## At2g30105 LRR repeats and ubiquitin-like domain-containing protein At2g30105 in Arabidopsis thaliana

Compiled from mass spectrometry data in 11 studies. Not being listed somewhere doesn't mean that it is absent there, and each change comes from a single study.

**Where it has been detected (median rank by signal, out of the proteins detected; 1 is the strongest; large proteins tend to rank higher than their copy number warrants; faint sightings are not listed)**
- seedling [#2500 of 4900 (5 studies, 2300 to 3900)]
- root [#4100 of 7300 (2 studies, 3400 to 4800)]
- whole plant [#4600 of 8500 (2 studies, 3700 to 5600)]
- seed [#5200 of 7800 (1 study)]

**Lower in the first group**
- whole seedlings of Arabidopsis thaliana Col-0 grown 3 days in the dark | 72 h white light vs 0 h (etiolated) | 1.6× (n=3)